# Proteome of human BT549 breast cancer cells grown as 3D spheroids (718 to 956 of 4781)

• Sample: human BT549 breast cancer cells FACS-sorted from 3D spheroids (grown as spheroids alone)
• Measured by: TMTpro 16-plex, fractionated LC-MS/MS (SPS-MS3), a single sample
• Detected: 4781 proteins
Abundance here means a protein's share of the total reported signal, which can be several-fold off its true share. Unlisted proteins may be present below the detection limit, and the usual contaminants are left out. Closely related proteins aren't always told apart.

• GFM1 Elongation factor G, mitochondrial; 0.034%
• PITPNB Phosphatidylinositol transfer protein beta isoform; 0.034%
• ERAP1 Endoplasmic reticulum aminopeptidase 1; 0.034%
• LARP1 La-related protein 1; 0.034%
• RECQL ATP-dependent DNA helicase Q1; 0.034%
• PSMB4 Proteasome subunit beta type-4; 0.034%
• DNAJC8 DnaJ homolog subfamily C member 8; 0.034%
• HSPA6 Heat shock 70 kDa protein 6; 0.034%
• AP2A1 AP-2 complex subunit alpha-1; 0.033%
• EIF3J Eukaryotic translation initiation factor 3 subunit J; 0.033%
• GALNT2 Polypeptide N-acetylgalactosaminyltransferase 2; 0.033%
• SRSF3 Serine/arginine-rich splicing factor 3; 0.033%
• HNRNPH2 Heterogeneous nuclear ribonucleoprotein H2; 0.033%
• RBM4 RNA-binding protein 4; 0.033%
• FAF1 FAS-associated factor 1; 0.033%
• EWSR1 RNA-binding protein EWS; 0.033%
• GSTM3 Glutathione S-transferase Mu 3; 0.033%
• YWHAB 14-3-3 protein beta/alpha; 0.033%
• HGS Hepatocyte growth factor-regulated tyrosine kinase substrate; 0.033%
• RPL3 Large ribosomal subunit protein uL3; 0.033%
• PCBP2 Poly(rC)-binding protein 2; 0.033%
• TRNT1 CCA tRNA nucleotidyltransferase 1, mitochondrial; 0.033%
• SMU1 WD40 repeat-containing protein SMU1; 0.033%
• PTPN1 Tyrosine-protein phosphatase non-receptor type 1; 0.033%
• MRE11 Double-strand break repair protein MRE11; 0.032%
• CBX3 Chromobox protein homolog 3; 0.032%
• ANXA11 Annexin A11; 0.032%
• RAB2A Ras-related protein Rab-2A; 0.032%
• AKR1B1 Aldo-keto reductase family 1 member B1; 0.032%
• PHB2 Prohibitin-2; 0.032%
• SRP54 Signal recognition particle subunit SRP54; 0.032%
• YWHAH 14-3-3 protein eta; 0.032%
• IDH3A Isocitrate dehydrogenase [NAD] subunit alpha, mitochondrial; 0.032%
• UQCRC1 Cytochrome b-c1 complex subunit 1, mitochondrial; 0.032%
• UBAP2L Ubiquitin-associated protein 2-like; 0.032%
• MKI67 Proliferation marker protein Ki-67; 0.032%
• ERC1 ELKS/Rab6-interacting/CAST family member 1; 0.032%
• SCARB2 Lysosome membrane protein 2; 0.032%
• FERMT2 Fermitin family homolog 2; 0.032%
• GYG1 Glycogenin-1; 0.032%
• SEPHS1 Selenide, water dikinase 1; 0.032%
• ASS1 Argininosuccinate synthase; 0.032%
• DBN1 Drebrin; 0.032%
• LIMA1 LIM domain and actin-binding protein 1; 0.032%
• STOML2 Stomatin-like protein 2, mitochondrial; 0.032%
• CRK Adapter molecule crk; 0.032%
• PSMD14 26S proteasome non-ATPase regulatory subunit 14; 0.032%
• GOLGA2 Golgin subfamily A member 2; 0.032%
• LARP7 La-related protein 7; 0.032%
• KDM1A Lysine-specific histone demethylase 1A; 0.032%
• NIT2 Omega-amidase NIT2; 0.032%
• TPD52L2 Tumor protein D54; 0.032%
• MARS1 Methionine--tRNA ligase, cytoplasmic; 0.032%
• ARFIP1 Arfaptin-1; 0.032%
• ANKHD1 Ankyrin repeat and KH domain-containing protein 1; 0.032%
• NAA10 N-alpha-acetyltransferase 10; 0.032%
• GOLGA3 Golgin subfamily A member 3; 0.032%
• SH3GLB1 Endophilin-B1; 0.031%
• HSD17B10 3-hydroxyacyl-CoA dehydrogenase type-2; 0.031%
• ABCF1 ATP-binding cassette sub-family F member 1; 0.031%
• U2AF2 Splicing factor U2AF 65 kDa subunit; 0.031%
• FAM114A1 Protein NOXP20; 0.031%
• CARM1 Histone-arginine methyltransferase CARM1; 0.031%
• PPA1 Inorganic pyrophosphatase; 0.031%
• UGP2 UTP--glucose-1-phosphate uridylyltransferase; 0.031%
• RIPOR1 Rho family-interacting cell polarization regulator 1; 0.031%
• PPP1R12A Protein phosphatase 1 regulatory subunit 12A; 0.031%
• HDAC2 Histone deacetylase 2; 0.031%
• SEPTIN2 Septin-2; 0.031%
• FKBP15 FK506-binding protein 15; 0.031%
• PFKL ATP-dependent 6-phosphofructokinase, liver type; 0.031%
• IGF2BP2 Insulin-like growth factor 2 mRNA-binding protein 2; 0.031%
• DDX6 Probable ATP-dependent RNA helicase DDX6; 0.031%
• ZC3HAV1 Zinc finger CCCH-type antiviral protein 1; 0.031%
• EBNA1BP2 Probable rRNA-processing protein EBP2; 0.031%
• EIF4B Eukaryotic translation initiation factor 4B; 0.031%
• PRPF31 U4/U6 small nuclear ribonucleoprotein Prp31; 0.031%
• PDIA5 Protein disulfide-isomerase A5; 0.031%
• PTPN23 Tyrosine-protein phosphatase non-receptor type 23; 0.03%
• HAT1 Histone acetyltransferase type B catalytic subunit; 0.03%
• SEPTIN8 Septin-8; 0.03%
• RRM2 Ribonucleoside-diphosphate reductase subunit M2; 0.03%
• RO60 RNA-binding protein RO60; 0.03%
• CUL2 Cullin-2; 0.03%
• FARSB Phenylalanine--tRNA ligase beta subunit; 0.03%
• ETFA Electron transfer flavoprotein subunit alpha, mitochondrial; 0.03%
• BZW1 eIF5-mimic protein 2; 0.03%
• TOP1 DNA topoisomerase 1; 0.03%
• PTGR1 Prostaglandin reductase 1; 0.03%
• SON Protein SON; 0.03%
• EPHA2 Ephrin type-A receptor 2; 0.03%
• LGALS1 Galectin-1; 0.03%
• SF3A2 Splicing factor 3A subunit 2; 0.03%
• RPL36 Large ribosomal subunit protein eL36; 0.03%
• YBX1 Y-box-binding protein 1; 0.03%
• DOCK7 Dedicator of cytokinesis protein 7; 0.03%
• TSNAX Translin-associated protein X; 0.03%
• CPSF6 Cleavage and polyadenylation specificity factor subunit 6; 0.03%
• HADHB Trifunctional enzyme subunit beta, mitochondrial; 0.03%
• PNN Pinin; 0.03%
• OSBP Oxysterol-binding protein 1; 0.03%
• SRSF4 Serine/arginine-rich splicing factor 4; 0.029%
• RPL13 Large ribosomal subunit protein eL13; 0.029%
• PSMB3 Proteasome subunit beta type-3; 0.029%
• PRDX3 Thioredoxin-dependent peroxide reductase, mitochondrial; 0.029%
• EIF6 Eukaryotic translation initiation factor 6; 0.029%
• RNF20 E3 ubiquitin-protein ligase BRE1A; 0.029%
• SART1 U4/U6.U5 tri-snRNP-associated protein 1; 0.029%
• MMP14 Matrix metalloproteinase-14; 0.029%
• YLPM1 YLP motif-containing protein 1; 0.029%
• GNPNAT1 Glucosamine 6-phosphate N-acetyltransferase; 0.029%
• NAPA Alpha-soluble NSF attachment protein; 0.029%
• NUP88 Nuclear pore complex protein Nup88; 0.029%
• NIBAN1 Protein Niban 1; 0.029%
• PFKM ATP-dependent 6-phosphofructokinase, muscle type; 0.029%
• NCOA5 Nuclear receptor coactivator 5; 0.029%
• NUDCD3 NudC domain-containing protein 3; 0.029%
• UBE2V1 Ubiquitin-conjugating enzyme E2 variant 1; 0.029%
• ATP6V1E1 V-type proton ATPase subunit E 1; 0.029%
• ARPC1B Actin-related protein 2/3 complex subunit 1B; 0.029%
• SMARCC1 SWI/SNF complex subunit SMARCC1; 0.029%
• EHD4 EH domain-containing protein 4; 0.029%
• ECPAS Proteasome adapter and scaffold protein ECM29; 0.029%
• SMCHD1 Structural maintenance of chromosomes flexible hinge domain-containing protein 1; 0.029%
• PGM3 Phosphoacetylglucosamine mutase; 0.029%
• MYO6 Unconventional myosin-VI; 0.029%
• COL5A1 Collagen alpha-1(V) chain; 0.029%
• CTNNB1 Catenin beta-1; 0.029%
• TP53BP1 TP53-binding protein 1; 0.029%
• AKAP13 A-kinase anchor protein 13; 0.029%
• GBP1 Guanylate-binding protein 1; 0.029%
• PPP2R5D Serine/threonine-protein phosphatase 2A 56 kDa regulatory subunit delta isoform; 0.029%
• NLN Neurolysin, mitochondrial; 0.029%
• EDC4 Enhancer of mRNA-decapping protein 4; 0.029%
• ADH5 Alcohol dehydrogenase class-3; 0.029%
• RPS25 Small ribosomal subunit protein eS25; 0.028%
• PBK Lymphokine-activated killer T-cell-originated protein kinase; 0.028%
• USP15 Ubiquitin carboxyl-terminal hydrolase 15; 0.028%
• MCCC2 Methylcrotonoyl-CoA carboxylase beta chain, mitochondrial; 0.028%
• UFD1 Ubiquitin recognition factor in ER-associated degradation protein 1; 0.028%
• RPAP3 RNA polymerase II-associated protein 3; 0.028%
• PSMD7 26S proteasome non-ATPase regulatory subunit 7; 0.028%
• MYG1 MYG1 exonuclease; 0.028%
• LRBA Lipopolysaccharide-responsive and beige-like anchor protein; 0.028%
• P3H1 Prolyl 3-hydroxylase 1; 0.028%
• CELF1 CUGBP Elav-like family member 1; 0.028%
• GNAS Guanine nucleotide-binding protein G(s) subunit alpha isoforms XLas; 0.028%
• ALDH9A1 4-trimethylaminobutyraldehyde dehydrogenase; 0.028%
• NCAPD2 Condensin complex subunit 1; 0.028%
• RPS21 Small ribosomal subunit protein eS21; 0.028%
• TST Thiosulfate sulfurtransferase; 0.028%
• MYO1B Unconventional myosin-Ib; 0.028%
• PSMD5 26S proteasome non-ATPase regulatory subunit 5; 0.028%
• DDAH1 N(G),N(G)-dimethylarginine dimethylaminohydrolase 1; 0.028%
• CRTAP Cartilage-associated protein; 0.028%
• RPL27A Large ribosomal subunit protein uL15; 0.028%
• ERP44 Endoplasmic reticulum resident protein 44; 0.028%
• SNU13 Ribonucloprotein; 0.028%
• RAB7A Ras-related protein Rab-7a; 0.028%
• AHCYL2 Adenosylhomocysteinase 3; 0.028%
• G3BP2 Ras GTPase-activating protein-binding protein 2; 0.028%
• RPS24 Small ribosomal subunit protein eS24; 0.028%
• PKLR Pyruvate kinase PKLR; 0.028%
• SCRN1 Secernin-1; 0.028%
• NCBP1 Nuclear cap-binding protein subunit 1; 0.028%
• VBP1 Prefoldin subunit 3; 0.028%
• HEXA Beta-hexosaminidase subunit alpha; 0.028%
• RCN1 Reticulocalbin-1; 0.027%
• AIMP1 Aminoacyl tRNA synthase complex-interacting multifunctional protein 1; 0.027%
• SAFB2 Scaffold attachment factor B2; 0.027%
• PPAT Amidophosphoribosyltransferase; 0.027%
• COPS2 COP9 signalosome complex subunit 2; 0.027%
• NMI N-myc-interactor; 0.027%
• EPB41L2 Band 4.1-like protein 2; 0.027%
• MSH6 DNA mismatch repair protein Msh6; 0.027%
• TSN Translin; 0.027%
• SUCLG2 Succinate--CoA ligase [GDP-forming] subunit beta, mitochondrial; 0.027%
• EIF3G Eukaryotic translation initiation factor 3 subunit G; 0.027%
• AMPD2 AMP deaminase 2; 0.027%
• C3 Complement C3; 0.027%
• DAB2 Disabled homolog 2; 0.027%
• PPM1G Protein phosphatase 1G; 0.027%
• RAB1A Ras-related protein Rab-1A; 0.027%
• AHNAK2 Protein AHNAK2; 0.027%
• UBXN1 UBX domain-containing protein 1; 0.027%
• UFL1 E3 UFM1-protein ligase 1; 0.027%
• NUP153 Nuclear pore complex protein Nup153; 0.027%
• NAP1L4 Nucleosome assembly protein 1-like 4; 0.027%
• SAR1B Small COPII coat GTPase SAR1B; 0.027%
• RBM39 RNA-binding protein 39; 0.027%
• GET3 ATPase GET3; 0.027%
• FBL rRNA 2'-O-methyltransferase fibrillarin; 0.027%
• CAPZA1 F-actin-capping protein subunit alpha-1; 0.027%
• LAMC1 Laminin subunit gamma-1; 0.027%
• NDUFV1 NADH dehydrogenase [ubiquinone] flavoprotein 1, mitochondrial; 0.027%
• TAF15 TATA-binding protein-associated factor 2N; 0.027%
• RPS18 Small ribosomal subunit protein uS13; 0.027%
• JUP Junction plakoglobin; 0.027%
• RPL24 Large ribosomal subunit protein eL24; 0.027%
• AP1B1 AP-1 complex subunit beta-1; 0.027%
• EIF3M Eukaryotic translation initiation factor 3 subunit M; 0.027%
• RPL26L1 Ribosomal protein uL24-like; 0.027%
• DNAJB11 DnaJ homolog subfamily B member 11; 0.027%
• PUS7 Pseudouridylate synthase 7 homolog; 0.026%
• ACTL6A Actin-like protein 6A; 0.026%
• RALY RNA-binding protein Raly; 0.026%
• RBM10 RNA-binding protein 10; 0.026%
• RPA2 Replication protein A 32 kDa subunit; 0.026%
• PRKAR1B cAMP-dependent protein kinase type I-beta regulatory subunit; 0.026%
• SEC24C Protein transport protein Sec24C; 0.026%
• BOP1 Ribosome biogenesis protein BOP1; 0.026%
• COL12A1 Collagen alpha-1(XII) chain; 0.026%
• FSCN1 Fascin; 0.026%
• CPSF7 Cleavage and polyadenylation specificity factor subunit 7; 0.026%
• ZRANB2 Zinc finger Ran-binding domain-containing protein 2; 0.026%
• RELA Transcription factor p65; 0.026%
• HADH Hydroxyacyl-coenzyme A dehydrogenase, mitochondrial; 0.026%
• COPS6 COP9 signalosome complex subunit 6; 0.026%
• ALDH6A1 Methylmalonate-semialdehyde/malonate-semialdehyde dehydrogenase [acylating], mitochondrial; 0.026%
• SYNE2 Nesprin-2; 0.026%
• RPL30 Large ribosomal subunit protein eL30; 0.026%
• RPA3 Replication protein A 14 kDa subunit; 0.026%
• GLB1 Beta-galactosidase; 0.026%
• HIBADH 3-hydroxyisobutyrate dehydrogenase, mitochondrial; 0.026%
• THUMPD3 tRNA (guanine(6)-N(2))-methyltransferase THUMP3; 0.026%
• UMPS Uridine 5'-monophosphate synthase; 0.026%
• LRRC47 Leucine-rich repeat-containing protein 47; 0.026%
• RPL18A Large ribosomal subunit protein eL20; 0.026%
• PPFIBP1 Liprin-beta-1; 0.026%
• HTATSF1 17S U2 SnRNP complex component HTATSF1; 0.026%
• SDF4 45 kDa calcium-binding protein; 0.026%
• APEH Acylamino-acid-releasing enzyme; 0.026%
• GSTK1 Glutathione S-transferase kappa 1; 0.026%
• SNRPA1 U2 small nuclear ribonucleoprotein A'; 0.026%
• COPS5 COP9 signalosome complex subunit 5; 0.026%
• XPO7 Exportin-7; 0.026%
• EXOC7 Exocyst complex component 7; 0.026%
• RPS6 Small ribosomal subunit protein eS6; 0.026%
• LGALS3 Galectin-3; 0.025%